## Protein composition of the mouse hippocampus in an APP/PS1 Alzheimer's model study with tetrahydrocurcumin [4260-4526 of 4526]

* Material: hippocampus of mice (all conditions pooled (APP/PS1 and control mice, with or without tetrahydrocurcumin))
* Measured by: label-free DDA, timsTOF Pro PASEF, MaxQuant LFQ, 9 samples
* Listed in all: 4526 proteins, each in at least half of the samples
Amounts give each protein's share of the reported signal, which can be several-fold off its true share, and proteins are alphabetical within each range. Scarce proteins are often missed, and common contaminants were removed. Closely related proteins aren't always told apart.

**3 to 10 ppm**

| symbol | protein name |
| --- | --- |
| Acot8 | Acyl-coenzyme A thioesterase 8 |
| Acy3 | N-acyl-aromatic-L-amino acid amidohydrolase (carboxylate-forming) |
| Adam9 | Disintegrin and metalloproteinase domain-containing protein 9 |
| Adipor1 | Adiponectin receptor protein 1 |
| Ankh | Mineralization regulator ANKH |
| Ankle2 | Ankyrin repeat and LEM domain-containing protein 2 |
| Aoc3 | Amine oxidase [copper-containing] 3 |
| Arc | Activity-regulated cytoskeleton-associated protein |
| Arhgap33 | Rho GTPase-activating protein 33 |
| Armcx2 | Armadillo repeat-containing X-linked protein 2 |
| Arpp21 | cAMP-regulated phosphoprotein 21 |
| Atp11a | Phospholipid-transporting ATPase IH |
| Atp11c | Phospholipid-transporting ATPase 11C |
| Atp9b | Probable phospholipid-transporting ATPase IIB |
| Bbs1 | BBSome complex member BBS1 |
| Bcl2l2 | Bcl-2-like protein 2 |
| Bloc1s1 | Biogenesis of lysosome-related organelles complex 1 subunit 1 |
| Bnip3 | BCL2/adenovirus E1B 19 kDa protein-interacting protein 3 |
| Bnip3l | BCL2/adenovirus E1B 19 kDa protein-interacting protein 3-like |
| C1qtnf4 | Complement C1q tumor necrosis factor-related protein 4 |
| Cables2 | CDK5 and ABL1 enzyme substrate 2 |
| Cc2d1b | Coiled-coil and C2 domain-containing protein 1B |
| Ccp110 | Centriolar coiled-coil protein of 110 kDa |
| Cdk5r1 | Cyclin-dependent kinase 5 activator 1 |
| Cdkn2aip | CDKN2A-interacting protein |
| Ces1c | Carboxylesterase 1C |
| Chchd5 | Coiled-coil-helix-coiled-coil-helix domain-containing protein 5 |
| Cnnm4 | Metal transporter CNNM4 |
| Coil | Coilin |
| Coq8b | Atypical kinase COQ8B, mitochondrial |
| Cpeb4 | Cytoplasmic polyadenylation element-binding protein 4 |
| Cpsf2 | Cleavage and polyadenylation specificity factor subunit 2 |
| Ctbs | Di-N-acetylchitobiase |
| Dctn5 | Dynactin subunit 5 |
| Ddx50 | ATP-dependent RNA helicase DDX50 |
| Dhps | Deoxyhypusine synthase |
| Disp2 | Protein dispatched homolog 2 |
| Dnajc10 | DnaJ homolog subfamily C member 10 |
| Dnajc2 | DnaJ homolog subfamily C member 2 |
| Dnajc8 | DnaJ homolog subfamily C member 8 |
| Dnph1 | 5-hydroxymethyl-dUMP N-hydrolase |
| Dock11 | Dedicator of cytokinesis protein 11 |
| Dph7 | Diphthine methyltransferase |
| Dusp12 | Dual specificity protein phosphatase 12 |
| Dynlt1 | Dynein light chain Tctex-type 1 |
| Echdc2 | Enoyl-CoA hydratase domain-containing protein 2, mitochondrial |
| Eif2b1 | Translation initiation factor eIF2B subunit alpha |
| Eml5 | Echinoderm microtubule-associated protein-like 5 |
| Epb41 | Protein 4.1 |
| Epha5 | Ephrin type-A receptor 5 |
| Ephb6 | Ephrin type-B receptor 6 |
| Ercc4 | DNA repair endonuclease XPF |
| Ergic2 | Endoplasmic reticulum-Golgi intermediate compartment protein 2 |
| Etnk1 | Ethanolamine kinase 1 |
| Fam110b | Protein FAM110B |
| Fam120b | Constitutive coactivator of peroxisome proliferator-activated receptor gamma |
| Fam20b | Glycosaminoglycan xylosylkinase |
| Fam234a | Protein FAM234A |
| Fbxl20 | F-box/LRR-repeat protein 20 |
| Fgfr1/Fgfr2 | Fibroblast growth factor receptor 1 |
| Flrt3 | Leucine-rich repeat transmembrane protein FLRT3 |
| Gab1 | GRB2-associated-binding protein 1 |
| Galt | Galactose-1-phosphate uridylyltransferase |
| Gar1 | H/ACA ribonucleoprotein complex subunit 1 |
| Gosr1 | Golgi SNAP receptor complex member 1 |
| Gprasp1 | G-protein coupled receptor-associated sorting protein 1 |
| Gramd4 | GRAM domain-containing protein 4 |
| Grb14 | Growth factor receptor-bound protein 14 |
| Gtf2b | Transcription initiation factor IIB |
| Hivep2 | Transcription factor HIVEP2 |
| Hlcs | Biotin--protein ligase |
| Hsd17b7 | 3-keto-steroid reductase/17-beta-hydroxysteroid dehydrogenase 7 |
| Hspa14 | Heat shock 70 kDa protein 14 |
| Htatip2 | Protein HTATIP2 |
| Iah1 | Isoamyl acetate-hydrolyzing esterase 1 homolog |
| Ica1l | Islet cell autoantigen 1-like protein |
| Ids | Iduronate 2-sulfatase |
| Ift122 | Intraflagellar transport protein 122 homolog |
| Il1rapl1 | Interleukin-1 receptor accessory protein-like 1 |
| Il6st | Interleukin-6 receptor subunit beta |
| Inpp4b | Type II inositol 3,4-bisphosphate 4-phosphatase |
| Insr | Insulin receptor |
| Ipo13 | Importin-13 |
| Itfg2 | KICSTOR complex protein ITFG2 |
| Jakmip3 | Janus kinase and microtubule-interacting protein 3 |
| Jam2 | Junctional adhesion molecule B |
| Jcad | Junctional cadherin 5-associated protein |
| Jph1 | Junctophilin-1 |
| Kcnc3 | Voltage-gated potassium channel KCNC3 |
| Kcnj16 | Inward rectifier potassium channel 16 |
| Kdm1a | Lysine-specific histone demethylase 1A |
| Krit1 | Krev interaction trapped protein 1 |
| Ksr2 | Kinase suppressor of Ras 2 |
| Kti12 | Protein KTI12 homolog |
| Lbr | Delta(14)-sterol reductase LBR |
| Lclat1 | Lysocardiolipin acyltransferase 1 |
| Lgals3bp | Galectin-3-binding protein |
| Lgi4 | Leucine-rich repeat LGI family member 4 |
| Limk1 | LIM domain kinase 1 |
| Lingo3 | Leucine-rich repeat and immunoglobulin-like domain-containing nogo receptor-interacting protein 3 |
| Lipa | Lysosomal acid lipase/cholesteryl ester hydrolase |
| Lman2l | VIP36-like protein |
| Lmf2 | Lipase maturation factor 2 |
| Lpcat1 | Lysophosphatidylcholine acyltransferase 1 |
| Lpin2 | Phosphatidate phosphatase LPIN2 |
| Lpp | Lipoma-preferred partner homolog |
| Lrfn5 | Leucine-rich repeat and fibronectin type-III domain-containing protein 5 |
| Maged1 | Melanoma-associated antigen D1 |
| Map3k10 | Mitogen-activated protein kinase kinase kinase 10 |
| Map3k7 | Mitogen-activated protein kinase kinase kinase 7 |
| Mapk14 | Mitogen-activated protein kinase 14 |
| Mapkapk2 | MAP kinase-activated protein kinase 2 |
| Mcrip1 | Mapk-regulated corepressor-interacting protein 1 |
| Mdga2 | MAM domain-containing glycosylphosphatidylinositol anchor protein 2 |
| Med4 | Mediator of RNA polymerase II transcription subunit 4 |
| Mettl16 | RNA N(6)-adenosine-methyltransferase METTL16 |
| Mfn1 | Mitofusin-1 |
| Mfsd6 | Major facilitator superfamily domain-containing protein 6 |
| Mical1 | [F-actin]-monooxygenase MICAL1 |
| Micall1 | MICAL-like protein 1 |
| Mmp17 | Matrix metalloproteinase-17 |
| Morn4 | MORN repeat-containing protein 4 |
| Mrpl30 | Large ribosomal subunit protein uL30m |
| Mrpl32 | Large ribosomal subunit protein bL32m |
| Mrpl33 | Large ribosomal subunit protein bL33m |
| Mrps14 | Small ribosomal subunit protein uS14m |
| Mrps16 | Small ribosomal subunit protein bS16m |
| Mrps24 | Small ribosomal subunit protein uS3m |
| Mta2 | Metastasis-associated protein MTA2 |
| Myo1b | Unconventional myosin-Ib |
| Naa30 | N-alpha-acetyltransferase 30 |
| Nab2 | NGFI-A-binding protein 2 |
| Nadk | NAD kinase |
| Ndufv3 | NADH dehydrogenase [ubiquinone] flavoprotein 3, mitochondrial |
| Nosip | Nitric oxide synthase-interacting protein |
| Nsg1 | Neuronal vesicle trafficking-associated protein 1 |
| Nt5c1a | Cytosolic 5'-nucleotidase 1A |
| Nudt12 | NAD-capped RNA hydrolase NUDT12 |
| Nup54 | Nuclear pore complex protein Nup54 |
| Otud7a | OTU domain-containing protein 7A |
| Pabpn1 | Polyadenylate-binding protein 2 |
| Papss2 | Bifunctional 3'-phosphoadenosine 5'-phosphosulfate synthase 2 |
| Paqr4 | Progestin and adipoQ receptor family member 4 |
| Parvb | Beta-parvin |
| Pcm1 | Pericentriolar material 1 protein |
| Pcmtd1 | Protein-L-isoaspartate O-methyltransferase domain-containing protein 1 |
| Pdzd11 | PDZ domain-containing protein 11 |
| Pelp1 | Proline-, glutamic acid- and leucine-rich protein 1 |
| Pex6 | Peroxisomal ATPase PEX6 |
| Pgm5 | Phosphoglucomutase-like protein 5 |
| Phf14 | PHD finger protein 14 |
| Phka2 | Phosphorylase b kinase regulatory subunit alpha, liver isoform |
| Phkg1 | Phosphorylase b kinase gamma catalytic chain, skeletal muscle/heart isoform |
| Phospho1 | Phosphoethanolamine/phosphocholine phosphatase |
| Pja1 | E3 ubiquitin-protein ligase Praja-1 |
| Plekha7 | Pleckstrin homology domain-containing family A member 7 |
| Podxl2 | Podocalyxin-like protein 2 |
| Polr2h | DNA-directed RNA polymerases I, II, and III subunit RPABC3 |
| Ppil3 | Peptidyl-prolyl cis-trans isomerase-like 3 |
| Ppp1r3g | Protein phosphatase 1 regulatory subunit 3G |
| Ppp4r2 | Serine/threonine-protein phosphatase 4 regulatory subunit 2 |
| Prcp | Lysosomal Pro-X carboxypeptidase |
| Prkd1 | Serine/threonine-protein kinase D1 |
| Prkg1 | cGMP-dependent protein kinase 1 |
| Prph | Peripherin |
| Psmg4 | Proteasome assembly chaperone 4 |
| Ptpdc1 | Protein tyrosine phosphatase domain-containing protein 1 |
| Ptpn2 | Tyrosine-protein phosphatase non-receptor type 2 |
| Ptpn3 | Tyrosine-protein phosphatase non-receptor type 3 |
| Ptpn4 | Tyrosine-protein phosphatase non-receptor type 4 |
| Ptrhd1 | Putative peptidyl-tRNA hydrolase PTRHD1 |
| Pxn | Paxillin |
| Q8VE95 | UPF0598 protein C8orf82 homolog |
| Qrich1 | Transcriptional regulator QRICH1 |
| Rbm26 | RNA-binding protein 26 |
| Rbm7 | RNA-binding protein 7 |
| Rfk | Riboflavin kinase |
| Rigi | Antiviral innate immune response receptor RIG-I |
| Ring1 | E3 ubiquitin-protein ligase RING1 |
| Ripor2 | Rho family-interacting cell polarization regulator 2 |
| Rnf114 | E3 ubiquitin-protein ligase RNF114 |
| Rnf141 | RING finger protein 141 |
| Rnf20 | E3 ubiquitin-protein ligase BRE1A |
| Rpa1 | Replication protein A 70 kDa DNA-binding subunit |
| Rpl13a | Large ribosomal subunit protein uL13 |
| Rpl19 | Large ribosomal subunit protein eL19 |
| Rpl36a | Large ribosomal subunit protein eL42 |
| Saraf | Store-operated calcium entry-associated regulatory factor |
| Scg2 | Secretogranin-2 |
| Scg5 | Neuroendocrine protein 7B2 |
| Scn3b | Sodium channel regulatory subunit beta-3 |
| Sepsecs | O-phosphoseryl-tRNA(Sec) selenium transferase |
| Serpinc1 | Antithrombin-III |
| Shmt1 | Serine hydroxymethyltransferase, cytosolic |
| Slc20a2 | Sodium-dependent phosphate transporter 2 |
| Slc25a24 | Mitochondrial adenyl nucleotide antiporter SLC25A24 |
| Slc25a44 | Solute carrier family 25 member 44 |
| Slc7a1 | High affinity cationic amino acid transporter 1 |
| Slc7a10 | Asc-type amino acid transporter 1 |
| Smg6 | Telomerase-binding protein EST1A |
| Smim12 | Small integral membrane protein 12 |
| Sntb2 | Beta-2-syntrophin |
| Snx25 | Sorting nexin-25 |
| Sorbs3 | Vinexin |
| Spag1 | Sperm-associated antigen 1 |
| Sppl2b | Signal peptide peptidase-like 2B |
| Srrm2 | Serine/arginine repetitive matrix protein 2 |
| Srsf5 | Serine/arginine-rich splicing factor 5 |
| St6galnac5 | Alpha-N-acetylgalactosaminide alpha-2,6-sialyltransferase 5 |
| Stard10 | START domain-containing protein 10 |
| Ston2 | Stonin-2 |
| Stx2 | Syntaxin-2 |
| Sugct | Succinyl-CoA:glutarate CoA-transferase |
| Supt6h | Transcription elongation factor SPT6 |
| Tab1 | TGF-beta-activated kinase 1 and MAP3K7-binding protein 1 |
| Tbc1d25 | TBC1 domain family member 25 |
| Tdrd3 | Tudor domain-containing protein 3 |
| Th | Tyrosine 3-monooxygenase |
| Thg1l | Probable tRNA(His) guanylyltransferase |
| Thoc3 | THO complex subunit 3 |
| Tk2 | Thymidine kinase 2, mitochondrial |
| Tmed5 | Transmembrane emp24 domain-containing protein 5 |
| Tmem151a | Transmembrane protein 151A |
| Tmem33 | Transmembrane protein 33 |
| Tmem51 | Transmembrane protein 51 |
| Tnrc6b | Trinucleotide repeat-containing gene 6B protein |
| Tpbg | Trophoblast glycoprotein |
| Trim35 | E3 ubiquitin-protein ligase TRIM35 |
| Trmt10c | tRNA methyltransferase 10 homolog C |
| Trmt1l | tRNA (guanine(27)-N(2))-dimethyltransferase |
| Ttyh2 | Protein tweety homolog 2 |
| Ubl7 | Ubiquitin-like protein 7 |
| Vma12 | Vacuolar ATPase assembly protein VMA12 |
| Xpo6 | Exportin-6 |
| Yrdc | Threonylcarbamoyl-AMP synthase |
| Zap70 | Tyrosine-protein kinase ZAP-70 |
| Znf512 | Zinc finger protein 512 |
| Zng1 | Zinc-regulated GTPase metalloprotein activator 1 |
| Zyx | Zyxin |

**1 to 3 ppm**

| symbol | protein |
| --- | --- |
| C2cd2 | C2 domain-containing protein 2 |
| Cluap1 | Clusterin-associated protein 1 |
| Cnst | Consortin |
| Diablo | Diablo IAP-binding mitochondrial protein |
| Elapor2 | Endosome/lysosome-associated apoptosis and autophagy regulator family member 2 |
| Enpp1 | Ectonucleotide pyrophosphatase/phosphodiesterase family member 1 |
| Fam13c | Protein FAM13C |
| Fbxl4 | F-box/LRR-repeat protein 4 |
| Fem1aa/Fem1al | Protein fem-1 homolog A-A |
| Gas2 | Growth arrest-specific protein 2 |
| Hcls1 | Hematopoietic lineage cell-specific protein |
| Man2a2 | Alpha-mannosidase 2x |
| Nol9 | Polynucleotide 5'-hydroxyl-kinase NOL9 |
| Ppp1r14c | Protein phosphatase 1 regulatory subunit 14C |
| Prpf4 | U4/U6 small nuclear ribonucleoprotein Prp4 |
| Smg5 | Nonsense-mediated mRNA decay factor SMG5 |
| Snx9 | Sorting nexin-9 |
| Sod3 | Extracellular superoxide dismutase [Cu-Zn] |
| Stom | Stomatin |
| Timmdc1 | Complex I assembly factor TIMMDC1, mitochondrial |
| Tmem160 | Transmembrane protein 160 |
| Tspyl4 | Testis-specific Y-encoded-like protein 4 |
| Tti1 | TELO2-interacting protein 1 homolog |
| Tyro3 | Tyrosine-protein kinase receptor TYRO3 |
| Usp13 | Ubiquitin carboxyl-terminal hydrolase 13 |
| Usp34 | Ubiquitin carboxyl-terminal hydrolase 34 |
| Zc3h18 | Zinc finger CCCH domain-containing protein 18 |

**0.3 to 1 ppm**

| gene name | description |
| --- | --- |
| Pom121 | Nuclear envelope pore membrane protein POM 121 |